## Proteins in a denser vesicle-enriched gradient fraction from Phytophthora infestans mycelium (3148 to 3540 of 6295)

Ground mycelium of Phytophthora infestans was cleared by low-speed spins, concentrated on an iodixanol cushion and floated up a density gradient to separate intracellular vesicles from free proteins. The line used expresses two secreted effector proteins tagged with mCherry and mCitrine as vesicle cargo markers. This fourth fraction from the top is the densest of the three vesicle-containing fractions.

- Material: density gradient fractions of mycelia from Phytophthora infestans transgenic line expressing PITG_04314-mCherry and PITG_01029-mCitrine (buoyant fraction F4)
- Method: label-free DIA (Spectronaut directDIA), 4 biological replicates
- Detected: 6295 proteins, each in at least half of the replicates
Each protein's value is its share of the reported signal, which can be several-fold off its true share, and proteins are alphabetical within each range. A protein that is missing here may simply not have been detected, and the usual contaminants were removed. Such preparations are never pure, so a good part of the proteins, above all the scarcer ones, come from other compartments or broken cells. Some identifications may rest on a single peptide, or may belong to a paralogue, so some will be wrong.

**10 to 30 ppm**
gene	name
PITG_00209	Major Facilitator Superfamily (MFS)
PITG_00309	conserved hypothetical protein
PITG_01920	ubiquitin-specific protease, putative
PITG_03049	cAMP-dependent protein kinase catalytic subunit, putative
PITG_03075	Cullin family protein, putative
PITG_03736	conserved hypothetical protein
PITG_03938	conserved hypothetical protein
PITG_04677	protein kinase
PITG_04907	conserved hypothetical protein
PITG_05855	protein kinase, putative
PITG_06941	conserved hypothetical protein
PITG_07314	conserved hypothetical protein
PITG_08084	conserved hypothetical protein
PITG_09248	Proton-dependent Oligopeptide Transporter (POT) Family
PITG_09307	conserved hypothetical protein
PITG_10801	sister chromatid cohesion protein PDS5
PITG_11727	conserved hypothetical protein
PITG_12810	conserved hypothetical protein
PITG_13159	conserved hypothetical protein
PITG_16294	secreted RxLR effector peptide protein, putative
PITG_16598	Crinkler (CRN) family protein
PITG_16799	inositol-3,4-bisphosphate 4-phosphatase, putative
PITG_17289	deoxyuridine 5'-triphosphate nucleotidohydrolase
PITG_19470	conserved hypothetical protein
PITG_19517	sulfatase-like protein
PITG_19781	conserved hypothetical protein
PITG_19857	conserved hypothetical protein
PITG_21297	short chain dehydrogenase, putative
PITG_22087	ATP-binding Cassette (ABC) Superfamily

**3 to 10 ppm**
gene	description
PITG_00020	conserved hypothetical protein
PITG_00064	conserved hypothetical protein
PITG_00160	conserved hypothetical protein
PITG_00166	phosphoserine phosphatase
PITG_00184	conserved hypothetical protein
PITG_00187	protein kinase, putative
PITG_00188	kinesin-like protein
PITG_00256	conserved hypothetical protein
PITG_00280	conserved hypothetical protein
PITG_00289	glutamate carboxypeptidase, putative
PITG_00320	conserved hypothetical protein
PITG_00391	conserved hypothetical protein
PITG_00444	conserved hypothetical protein
PITG_00466	conserved hypothetical protein
PITG_00530	conserved hypothetical protein
PITG_00590	conserved hypothetical protein
PITG_00626	conserved hypothetical protein
PITG_00629	conserved hypothetical protein
PITG_00630	conserved hypothetical protein
PITG_00646	protein kinase, putative
PITG_00654	DNA damage-inducible protein 1, putative
PITG_00770	conserved hypothetical protein
PITG_00943	proline synthetase co-transcribed bacterial protein
PITG_00966	condensin-2 complex subunit D3, putative
PITG_00983	UDP-N-acetylglucosamine-peptide N-acetylglucosaminyltransferase 110 kDa subunit, putative
PITG_01033	Cation Diffusion Facilitator (CDF) Family
PITG_01035	pseudouridylate synthase, putative
PITG_01044	DNA repair protein RAD50, putative
PITG_01065	folylpolyglutamate synthase, putative
PITG_01114	Mitochondrial Carrier (MC) Family
PITG_01146	selenide, water dikinase, putative
PITG_01216	hypothetical protein
PITG_01222	Drug/Metabolite Transporter (DMT) Superfamily
PITG_01265	conserved hypothetical protein
PITG_01298	conserved hypothetical protein
PITG_01369	protease inhibitor Epi2
PITG_01451	GPI ethanolamine phosphate transferase, putative
PITG_01515	ras-related GTP-binding protein, putative
PITG_01711	anthranilate synthase component I, putative
PITG_01714	conserved hypothetical protein
PITG_01741	conserved hypothetical protein
PITG_01749	conserved hypothetical protein
PITG_01756	negative elongation factor, putative
PITG_01759	conserved hypothetical protein
PITG_01777	presenilin-like protein
PITG_01809	conserved hypothetical protein
PITG_01851	homogentisate 1,2-dioxygenase
PITG_01860	transmembrane protein, putative
PITG_01941	conserved hypothetical protein
PITG_01970	enoyl-
PITG_01975	DNA repair protein, putative
PITG_01976	DNA repair protein, putative
PITG_02048	conserved hypothetical protein
PITG_02075	1-acyl-sn-glycerol-3-phosphate acyltransferase, putative
PITG_02085	ATP-binding Cassette (ABC) Superfamily
PITG_02106	conserved hypothetical protein
PITG_02109	conserved hypothetical protein
PITG_02193	conserved hypothetical protein
PITG_02196	conserved hypothetical protein
PITG_02213	serine protease family S10, putative
PITG_02229	conserved hypothetical protein
PITG_02237	conserved hypothetical protein
PITG_02245	D-2-hydroxyglutarate dehydrogenase, mitochondrial precursor
PITG_02252	conserved hypothetical protein
PITG_02294	conserved hypothetical protein
PITG_02384	conserved hypothetical protein
PITG_02478	DEAD/DEAH box RNA helicase, putative
PITG_02547	transcription initiation factor TFIID subunit 1, putative
PITG_02557	tRNA-dihydrouridine synthase 3
PITG_02628	conserved hypothetical protein
PITG_02695	striatin-3 family protein
PITG_02780	conserved hypothetical protein
PITG_02792	conserved hypothetical protein
PITG_02923	conserved hypothetical protein
PITG_02973	delta-1-pyrroline-5-carboxylate synthetase, putative
PITG_02981	conserved hypothetical protein
PITG_03028	pre-mRNA-splicing factor SF2
PITG_03160	ubiquitin family protein, putative
PITG_03169	GPN-loop GTPase, putative
PITG_03229	glutathione S-transferase, putative
PITG_03234	DEAD/DEAH box RNA helicase, putative
PITG_03364	RNA polymerase II-associated factor 1
PITG_03453	phosphatidyl inositol kinase (PIK-G1)
PITG_03476	conserved hypothetical protein
PITG_03672	RIO kinase
PITG_03695	hypothetical protein
PITG_03814	D-cysteine desulfhydrase, putative
PITG_03822	conserved hypothetical protein
PITG_03837	metalloprotease family M01, putative
PITG_03842	conserved hypothetical protein
PITG_03852	Mitochondrial Protein Translocase (MPT) Family
PITG_03919	ribokinase, putative
PITG_03939	conserved hypothetical protein
PITG_03992	ribulose-phosphate 3-epimerase
PITG_04262	cysteine protease family C59, putative
PITG_04269	RXLR effector family protein, putative
PITG_04274	sulfatase-like protein
PITG_04424	SNARE associated Golgi protein, putative
PITG_04428	conserved hypothetical protein
PITG_04545	conserved hypothetical protein
PITG_04591	protein kinase
PITG_04618	trimethyllysine dioxygenase, putative
PITG_04682	protein kinase, putative
PITG_04683	bifunctional folD protein
PITG_04701	cleavage induced conserved hypothetical protein
PITG_04704	conserved hypothetical protein
PITG_04774	conserved hypothetical protein
PITG_04822	inositol polyphosphate multikinase, putative
PITG_04837	NADPH:adrenodoxin oxidoreductase, putative
PITG_04870	conserved hypothetical protein
PITG_04895	conserved hypothetical protein
PITG_04991	conserved hypothetical protein
PITG_05009	conserved hypothetical protein
PITG_05168	conserved hypothetical protein
PITG_05196	2-nitropropane dioxygenase, putative
PITG_05226	conserved hypothetical protein
PITG_05260	pre-mRNA-splicing factor ATP-dependent RNA helicase PRP16
PITG_05263	guanine deaminase, putative
PITG_05291	animal inward rectifier K channel (IRK-C) family protein
PITG_05383	conserved hypothetical protein
PITG_05408	transmembrane protein, putative
PITG_05437	Epi6-like protease inhibitor
PITG_05449	palmitoyltransferase, putative
PITG_05467	conserved hypothetical protein
PITG_05531	conserved hypothetical protein
PITG_05538	conserved hypothetical protein
PITG_05683	conserved hypothetical protein
PITG_05691	conserved hypothetical protein
PITG_05764	conserved hypothetical protein
PITG_05856	conserved hypothetical protein
PITG_05886	peptidyl-prolyl cis-trans isomerase ppi1
PITG_06002	mismatch repair endonuclease pms1, putative
PITG_06111	conserved hypothetical protein
PITG_06173	conserved hypothetical protein
PITG_06222	lysyl-tRNA synthetase
PITG_06260	dihydroxyacetone kinase, putative
PITG_06267	cysteine synthase, putative
PITG_06272	conserved hypothetical protein
PITG_06342	conserved hypothetical protein
PITG_06357	transmembrane protein, putative
PITG_06359	conserved hypothetical protein
PITG_06390	conserved hypothetical protein
PITG_06610	tRNA nucleotidyltransferase, putative
PITG_06638	lysocardiolipin acyltransferase, putative
PITG_06708	cyclin-dependent kinase, putative
PITG_06829	conserved hypothetical protein
PITG_06845	riboflavin kinase
PITG_06890	peptidase, putative
PITG_06912	Amino Acid/Auxin Permease (AAAP) Family
PITG_06917	Phosphatidylinositol-3-phosphate5- kinase (Fab-like
PITG_07032	conserved hypothetical protein
PITG_07104	ADP-ribosylation factor GTPase-activating protein, putative
PITG_07174	ribonuclease P protein subunit p30, putative
PITG_07195	AP-4 complex subunit sigma, putative
PITG_07282	WD domain-containing protein
PITG_07318	GTPase, putative
PITG_07529	conserved hypothetical protein
PITG_07589	conserved hypothetical protein
PITG_07657	conserved hypothetical protein
PITG_07765	conserved hypothetical protein
PITG_07839	translation initiation factor eIF-2B subunit gamma, putative
PITG_07861	carbohydrate-binding protein, putative
PITG_07925	exportin-5-like protein
PITG_07993	methyltransferase WBSCR22
PITG_08025	HECT E3 ubiquitin ligase, putative
PITG_08072	conserved hypothetical protein
PITG_08211	U2-associated splicing factor, putative
PITG_08230	vacuolar protein sorting-associated protein, putative
PITG_08367	conserved hypothetical protein
PITG_08369	valyl-tRNA synthetase
PITG_08438	serine/arginine repetitive matrix protein, putative
PITG_08470	diacylglycerol acyltransferase, putative
PITG_08497	carbonic anhydrase, putative
PITG_08581	serine racemase, putative
PITG_08643	conserved hypothetical protein
PITG_08660	conserved hypothetical protein
PITG_08673	conserved hypothetical protein
PITG_08698	Rab9 effector protein, putative
PITG_08785	conserved hypothetical protein
PITG_08845	mannitol dehydrogenase, putative
PITG_09139	conserved hypothetical protein
PITG_09250	transmembrane protein, putative
PITG_09306	conserved hypothetical protein
PITG_09370	conserved hypothetical protein
PITG_09439	conserved hypothetical protein
PITG_09507	ADP-ribosylation factor-related protein, putative
PITG_09508	ubiquitin carboxyl-terminal hydrolase, putative
PITG_09680	conserved hypothetical protein
PITG_09723	conserved hypothetical protein
PITG_09728	exosome complex exonuclease RRP4
PITG_09767	conserved hypothetical protein
PITG_09770	conserved hypothetical protein
PITG_09791	seryl-tRNA synthetase
PITG_09867	calcineurin-like phosphoesterase, putative
PITG_09876	conserved hypothetical protein
PITG_09932	translation initiation factor eIF-2B subunit epsilon, putative
PITG_09998	conserved hypothetical protein
PITG_10068	polycomb-like protein
PITG_10120	conserved hypothetical protein
PITG_10212	ADP-ribosylation factor family
PITG_10395	conserved hypothetical protein
PITG_10420	conserved hypothetical protein
PITG_10447	mitogen-activated protein kinase, putative
PITG_10452	CAD protein
PITG_10654	secreted RxLR effector peptide protein, putative
PITG_10783	CorA Metal Ion Transporter (MIT) Family
PITG_10794	conserved oligomeric Golgi complex subunit 6, putative
PITG_10845	conserved hypothetical protein
PITG_10859	kinesin-like protein
PITG_10861	nuclear transcription factor Y subunit B-3
PITG_10866	spermidine synthase, putative
PITG_10901	resistance-Nodulation-Cell Division (RND) superfamily
PITG_10952	conserved hypothetical protein
PITG_11044	protein phosphatase, putative
PITG_11272	histone demethylase, putative
PITG_11405	conserved hypothetical protein
PITG_11417	U4/U6.U5 small nuclear ribonucleoprotein 27 kDa protein, putative
PITG_11421	conserved hypothetical protein
PITG_11460	conserved hypothetical protein
PITG_11470	calcium-dependent protein kinase, putative
PITG_11525	serine protease family S10, putative
PITG_11676	conserved hypothetical protein
PITG_11692	conserved hypothetical protein
PITG_11728	eukaryotic translation initiation factor 2-alpha kinase, putative
PITG_11812	DNA replication licensing factor Mcm2, putative
PITG_11813	conserved hypothetical protein
PITG_11862	conserved hypothetical protein
PITG_11882	conserved hypothetical protein
PITG_11998	chromatin modification-related protein EAF3, putative
PITG_12057	RXLR effector family protein, putative
PITG_12277	conserved hypothetical protein
PITG_12279	phosphoglycerate mutase family protein
PITG_12285	polypyrimidine tract-binding protein, putative
PITG_12291	pre-mRNA-processing factor 39, putative
PITG_12326	phosphatidyl inositol kinase (PIK-A)
PITG_12466	Proton-dependent Oligopeptide Transporter (POT) Family
PITG_12470	glycerol-3-phosphate acyltransferase, putative
PITG_12472	palmitoyltransferase, putative
PITG_12498	conserved hypothetical protein
PITG_12541	conserved hypothetical protein
PITG_12678	ribosome production factor 1, putative
PITG_12696	conserved hypothetical protein
PITG_12796	short chain dehydrogenase, putative
PITG_12878	hypothetical protein
PITG_12949	conserved hypothetical protein
PITG_13002	Major Facilitator Superfamily (MFS)
PITG_13013	nitrite reductase
PITG_13029	conserved hypothetical protein
PITG_13131	nucleolar complex protein, putative
PITG_13164	metalloprotease family M48X, putative
PITG_13413	conserved hypothetical protein
PITG_13427	glutathione reductase
PITG_13492	conserved hypothetical protein
PITG_13544	conserved hypothetical protein
PITG_13620	conserved hypothetical protein
PITG_13773	conserved hypothetical protein
PITG_13790	ATP-dependent helicase, putative
PITG_14106	conserved hypothetical protein
PITG_14230	calcium-transporting ATPase sarcoplasmic/endoplasmic reticulum type, putative
PITG_14257	conserved hypothetical protein
PITG_14357	dimeric dihydrodiol dehydrogenase, putative
PITG_14371	secreted RxLR effector peptide protein, avr3a
PITG_14590	conserved hypothetical protein
PITG_14623	mediator of RNA polymerase II transcription subunit, putative
PITG_14699	phosphatidylserine synthase, putative
PITG_14707	SNF1-related protein kinase catalytic subunit alpha, putative
PITG_14884	secreted RxLR effector peptide protein, putative
PITG_14912	60S ribosome subunit biogenesis protein NIP7
PITG_14943	conserved hypothetical protein
PITG_14944	conserved hypothetical protein
PITG_14981	conserved hypothetical protein
PITG_15015	GPI ethanolamine phosphate transferase, putative
PITG_15051	conserved hypothetical protein
PITG_15052	conserved hypothetical protein
PITG_15216	S-phase kinase-associated protein 1A
PITG_15281	cell differentiation protein rcd1
PITG_15288	conserved hypothetical protein
PITG_15470	conserved hypothetical protein
PITG_15567	conserved hypothetical protein
PITG_15686	conserved hypothetical protein
PITG_15781	WD domain-containing protein, putative
PITG_15785	conserved hypothetical protein
PITG_15847	conserved hypothetical protein
PITG_15871	nucleolar protein, putative
PITG_15954	SNARE associated Golgi protein, putative
PITG_15955	epoxide hydrolase, putative
PITG_16004	conserved hypothetical protein
PITG_16065	conserved hypothetical protein
PITG_16083	glyoxylate/hydroxypyruvate reductase A, putative
PITG_16098	D-isomer specific 2-hydroxyacid dehydrogenase, putative
PITG_16226	conserved hypothetical protein
PITG_16245	RXLR effector family protein, putative
PITG_16346	conserved hypothetical protein
PITG_16530	aspartyl-tRNA synthetase, putative
PITG_16691	DNA polymerase alpha/epsilon subunit B, putative
PITG_16695	N-acetyltransferase 5
PITG_16731	conserved hypothetical protein
PITG_16797	tubulin-specific chaperone D, putative
PITG_16806	conserved hypothetical protein
PITG_16809	conserved hypothetical protein
PITG_16818	conserved hypothetical protein
PITG_16899	conserved hypothetical protein
PITG_16912	ATP-binding Cassette (ABC) Superfamily
PITG_16953	transglutaminase elicitor, putative
PITG_16969	conserved oligomeric Golgi complex subunit, putative
PITG_17032	anthranilate phosphoribosyltransferase, putative
PITG_17076	conserved hypothetical protein
PITG_17087	conserved hypothetical protein
PITG_17254	conserved hypothetical protein
PITG_17275	conserved hypothetical protein
PITG_17298	tRNA (cytosine-5-)-methyltransferase, putative
PITG_17328	transmembrane protein, putative
PITG_17335	charged multivesicular body protein 2a
PITG_17346	conserved hypothetical protein
PITG_17550	serine protease family S09A, putative
PITG_17589	histidine acid phosphatase, putative
PITG_17597	conserved hypothetical protein
PITG_17599	poly
PITG_17703	conserved hypothetical protein
PITG_17779	conserved hypothetical protein
PITG_17828	putative GPI-anchored serine-threonine rich hypothetical protein
PITG_18000	conserved hypothetical protein
PITG_18063	bifunctional polynucleotide phosphatase/kinase, putative
PITG_18083	alkaline phosphatase, putative
PITG_18105	putative GPI mannosyltransferase
PITG_18140	Crinkler (CRN) family protein
PITG_18184	conserved hypothetical protein
PITG_18455	conserved hypothetical protein
PITG_18519	conserved hypothetical protein
PITG_18538	3-isopropylmalate dehydratase large subunit, putative
PITG_18623	polycomb protein, putative
PITG_18712	conserved hypothetical protein
PITG_18891	uracil-DNA glycosylase
PITG_18998	tRNA nucleotidyltransferase, putative
PITG_19041	protein kinase, putative
PITG_19064	pre-mRNA-splicing factor ISY1
PITG_19119	conserved hypothetical protein
PITG_19127	conserved hypothetical protein
PITG_19235	serine/threonine protein kinase
PITG_19268	conserved hypothetical protein
PITG_19410	conserved hypothetical protein
PITG_19533	cleavage and polyadenylation specificity factor subunit, putative
PITG_19735	conserved hypothetical protein
PITG_19771	mitochondrial inner membrane protease subunit 1, putative
PITG_19813	conserved hypothetical protein
PITG_20274	conserved hypothetical protein
PITG_20307	conserved hypothetical protein
PITG_20331	conserved hypothetical protein
PITG_20350	D-amino acid dehydrogenase small subunit, putative
PITG_20560	ubiquitin carboxyl-terminal hydrolase, putative
PITG_20868	beta-glucan synthesis-associated protein, putative
PITG_21022	P-type ATPase (P-ATPase) Superfamily
PITG_21026	conserved hypothetical protein
PITG_21049	conserved hypothetical protein
PITG_21055	LAG1 longevity assurance
PITG_21176	transportin-like protein
PITG_21458	conserved hypothetical protein
PITG_21508	conserved hypothetical protein
PITG_21521	conserved hypothetical protein
PITG_21597	conserved hypothetical protein
PITG_22057	conserved hypothetical protein
PITG_22358	conserved hypothetical protein
PITG_22381	methylenetetrahydrofolate reductase, putative
PITG_22804	secreted RxLR effector peptide protein, putative